Pseudomonas aeruginosa Serine aminopeptidase S33 domain-containing protein (PA1680) [Q9I345]

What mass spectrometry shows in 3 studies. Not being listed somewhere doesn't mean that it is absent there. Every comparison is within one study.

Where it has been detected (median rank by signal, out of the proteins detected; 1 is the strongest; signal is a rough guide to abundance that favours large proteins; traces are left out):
- cultured cells — rank 2700 of 4000 (2 studies, 2600 to 2800)

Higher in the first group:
- Pseudomonas aeruginosa cultured in LB medium to early stationary phase | oxaborole-resistant mutant 5 vs wild type | 1.8-fold (n=4)
- Pseudomonas aeruginosa cultured in LB medium to early stationary phase | oxaborole-resistant mutant 10 vs wild type | 1.9-fold (n=4)
- Pseudomonas aeruginosa cultured in LB medium to early stationary phase | oxaborole-resistant mutant 11 vs wild type | 1.9-fold (n=4)